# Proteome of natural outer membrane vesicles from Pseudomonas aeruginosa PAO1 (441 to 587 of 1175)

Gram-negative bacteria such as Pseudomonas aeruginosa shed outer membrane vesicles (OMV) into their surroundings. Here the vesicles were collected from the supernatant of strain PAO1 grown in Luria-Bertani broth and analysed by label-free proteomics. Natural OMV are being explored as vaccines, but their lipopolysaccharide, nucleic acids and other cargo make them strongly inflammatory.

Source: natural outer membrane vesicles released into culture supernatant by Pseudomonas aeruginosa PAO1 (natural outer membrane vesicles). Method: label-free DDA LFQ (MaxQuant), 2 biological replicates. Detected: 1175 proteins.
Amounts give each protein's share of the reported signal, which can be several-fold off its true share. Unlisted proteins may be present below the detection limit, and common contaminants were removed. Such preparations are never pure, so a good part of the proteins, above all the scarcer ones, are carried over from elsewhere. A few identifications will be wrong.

arnT (Undecaprenyl phosphate-alpha-4-amino-4-deoxy-L-arabinose arabinosyl transferase): 88 ppm; PA0563 (DUF805 domain-containing protein): 87 ppm; PA5436 (Biotin carboxylase): 87 ppm; PA4487 (DUF2135 domain-containing protein): 87 ppm; alaS (Alanine--tRNA ligase): 86 ppm; PA4579 (Uncharacterized protein): 86 ppm; plpD (Patatin-like protein, PlpD): 85 ppm; hasE (Membrane fusion protein (MFP) family protein): 85 ppm; wbpI (UDP-2,3-diacetamido-2,3-dideoxy-D-glucuronate 2-epimerase): 84 ppm; PA2793 (Lipoprotein): 84 ppm; PA0616 (Uncharacterized protein): 84 ppm; lepA (Elongation factor 4): 83 ppm; tolA (Tol-Pal system protein TolA): 83 ppm; gyrB (DNA gyrase subunit B): 83 ppm; PA5004 (Probable glycosyl transferase): 83 ppm; PA4461 (Lipopolysaccharide export system ATP-binding protein LptB): 83 ppm; lolB (Outer-membrane lipoprotein LolB): 83 ppm; ppsA (Phosphoenolpyruvate synthase): 82 ppm; pslD (PslD): 81 ppm; ndk (Nucleoside diphosphate kinase): 81 ppm; PA4571 (Probable cytochrome c): 81 ppm; tssB1 (Type VI secretion system sheath protein TssB1): 80 ppm; clpX (ATP-dependent Clp protease ATP-binding subunit ClpX): 79 ppm; wbpM (Nucleotide sugar epimerase/dehydratase WbpM): 79 ppm.
thrS (Threonine--tRNA ligase): 79 ppm; glmU (Bifunctional protein GlmU): 78 ppm; pncB1 (Nicotinate phosphoribosyltransferase 1): 78 ppm; accC (Biotin carboxylase): 78 ppm; rpmD (Large ribosomal subunit protein uL30): 78 ppm; mvaT (MvaT): 76 ppm; PA4453 (Toluene tolerance protein): 75 ppm; pyrG (CTP synthase): 75 ppm; PA3297 (RNA helicase): 75 ppm; PA4061 (Thioredoxin): 75 ppm; ruvA (Holliday junction branch migration complex subunit RuvA): 75 ppm; PA1069 (Tetratricopeptide repeat protein): 75 ppm; wbpG (LPS biosynthesis protein WbpG): 74 ppm; PA4506 (ABC-type dipeptide transporter): 74 ppm; PA0631 (Lipoprotein): 73 ppm; tolR (Tol-Pal system protein TolR): 73 ppm; ilvE (Branched-chain-amino-acid aminotransferase): 72 ppm; PA1048 (Probable outer membrane protein): 72 ppm; ccoN2 (cytochrome-c oxidase): 72 ppm; PA4011 (Phosphatidic acid phosphatase type 2/haloperoxidase domain-containing protein): 72 ppm; quiP (Acyl-homoserine lactone acylase QuiP): 71 ppm; argH (Argininosuccinate lyase): 71 ppm; ctpM (Methyl-accepting chemotaxis protein CtpM): 71 ppm; PA5201 (S1 motif domain-containing protein): 71 ppm.
algW (AlgW protein): 71 ppm; ilvI (Acetolactate synthase): 70 ppm; nuoG (NADH-quinone oxidoreductase subunit G): 70 ppm; PA1550 (FixH family protein): 70 ppm; tktA (Transketolase): 70 ppm; htpX (Protease HtpX): 70 ppm; kdpB (Potassium-transporting ATPase ATP-binding subunit): 69 ppm; tssK1 (Type VI secretion system baseplate component TssK1): 69 ppm; putP (Sodium/proline symporter): 69 ppm; PA0919 (Bacterial virulence domain-containing protein): 69 ppm; PA2854 (L,D-TPase catalytic domain-containing protein): 69 ppm; PA4582 (Band 7 domain-containing protein): 68 ppm; PA4503 (Probable permease of ABC transporter): 68 ppm; tlpQ (Methyl-accepting chemotaxis protein TlpQ): 68 ppm; PA3768 (Probable metallo-oxidoreductase): 68 ppm; liuA (Isovaleryl-CoA dehydrogenase, mitochondrial): 67 ppm; PA5080 (Proline iminopeptidase): 67 ppm; PA3468 (Mechanosensing system component YbdG): 67 ppm; gltX (Glutamate--tRNA ligase): 67 ppm; nqrF (Na(+)-translocating NADH-quinone reductase subunit F): 67 ppm; purL (Phosphoribosylformylglycinamidine synthase): 67 ppm; rlmL (Ribosomal RNA large subunit methyltransferase K/L): 66 ppm; ftsX (Cell division protein FtsX): 66 ppm; atpH (ATP synthase subunit delta): 66 ppm.
davD (Glutarate-semialdehyde dehydrogenase): 65 ppm; arcC (Carbamate kinase): 65 ppm; fba (Fructose-bisphosphate aldolase): 64 ppm; PA0639 (NlpC/P60 domain-containing protein): 64 ppm; icd (Isocitrate dehydrogenase [NADP]): 64 ppm; der (GTPase Der): 63 ppm; PA4782 (Uncharacterized protein): 63 ppm; PA0371 (Insulinase family protein): 62 ppm; PA4793 (DUF4136 domain-containing protein): 62 ppm; aspA (Aspartate ammonia-lyase): 62 ppm; ibpA (Heat-shock protein IbpA): 62 ppm; fabB (3-oxoacyl-[acyl-carrier-protein] synthase 1): 62 ppm; lon (Lon protease): 61 ppm; gltB (Glutamate synthase [NADPH] large chain): 61 ppm; PA4635 (Protein MgtC): 61 ppm; PA4576 (endopeptidase La): 61 ppm; pstB (Phosphate import ATP-binding protein PstB): 60 ppm; PA4131 (Probable iron-sulfur protein): 60 ppm; groES (Co-chaperonin GroES): 60 ppm; hom (Homoserine dehydrogenase): 58 ppm; phoP (Two-component response regulator PhoP): 58 ppm; dadX (Alanine racemase, catabolic): 58 ppm; serC (Phosphoserine aminotransferase): 58 ppm; PA0071 (Sulfatase-modifying factor enzyme-like domain-containing protein): 58 ppm.
fabY (Beta-ketoacyl-[acyl-carrier-protein] synthase FabY): 57 ppm; arnD (Probable 4-deoxy-4-formamido-L-arabinose-phosphoundecaprenol deformylase ArnD): 57 ppm; PA4636 (Phospholipid/glycerol acyltransferase domain-containing protein): 57 ppm; pilO (Type IV pilus inner membrane component PilO): 57 ppm; PA1342 (L-glutamate/L-aspartate-binding protein): 57 ppm; PA0907 (Uncharacterized protein): 56 ppm; pstC (Membrane protein component of ABC phosphate transporter): 56 ppm; PA3313 (Solute-binding protein family 3/N-terminal domain-containing protein): 56 ppm; PA2537 (Probable acyltransferase): 56 ppm; PA1766 (ATP-grasp domain-containing protein): 55 ppm; PA0047 (Lipoprotein): 55 ppm; ftsI (Peptidoglycan D,D-transpeptidase FtsI): 55 ppm; azu (Azurin): 55 ppm; PA0541 (Cytochrome c): 55 ppm; PA0638 (Probable bacteriophage protein): 55 ppm; murA (UDP-N-acetylglucosamine 1-carboxyvinyltransferase): 55 ppm; pmrB (Sensor protein kinase PmrB): 55 ppm; PA3794 (Uncharacterized protein): 55 ppm; PA0953 (Probable thioredoxin): 54 ppm; PA1689 (Sulfatase N-terminal domain-containing protein): 54 ppm; lpxO2 (Lipopolysaccharide biosynthetic protein LpxO2): 54 ppm; PA2828 (Glutamate-pyruvate aminotransferase AlaA): 54 ppm; PA4154 (SH3b domain-containing protein): 54 ppm; PA2635 (PhoX family phosphatase): 54 ppm.
PA4374 (Probable Resistance-Nodulation-Cell Division (RND) efflux membrane fusion protein): 53 ppm; arcD (Arginine/ornithine antiporter): 53 ppm; vgrG1a (Type VI secretion system spike protein VgrG1a): 53 ppm; PA5108 (Outer membrane protein assembly factor BamE domain-containing protein): 53 ppm; pbpA (Peptidoglycan D,D-transpeptidase MrdA): 52 ppm; PA3730 (DUF1449 family protein): 52 ppm; PA5136 (Exo-alpha-sialidase): 52 ppm; PA2289 (TonB-dependent receptor): 52 ppm; hemN (Oxygen-independent coproporphyrinogen III oxidase): 51 ppm; PA5156 (Methyltransferase domain-containing protein): 51 ppm; dnaN (Beta sliding clamp): 51 ppm; purA (Adenylosuccinate synthetase): 50 ppm; etfB (Electron transfer flavoprotein subunit beta): 50 ppm; pilN (Type IV pilus inner membrane component PilN): 50 ppm; PA5504 (D-methionine ABC transporter membrane protein): 50 ppm; ansB (Glutaminase-asparaginase): 50 ppm; PA4292 (Phosphate transporter): 50 ppm; senC (SenC): 49 ppm; PA2265 (Gluconate dehydrogenase): 49 ppm; PA2543 (Translocation and assembly module subunit TamA): 49 ppm; xcpQ (Secretin XcpQ): 48 ppm; PA5530 (Probable MFS dicarboxylate transporter): 48 ppm; PA3093 (CN hydrolase domain-containing protein): 48 ppm; wspA (Probable chemotaxis transducer): 48 ppm.
PA4387 (Membrane protein FxsA): 48 ppm; flgF (Flagellar basal-body rod protein FlgF): 48 ppm; dapD (2,3,4,5-tetrahydropyridine-2,6-dicarboxylate N-succinyltransferase): 47 ppm.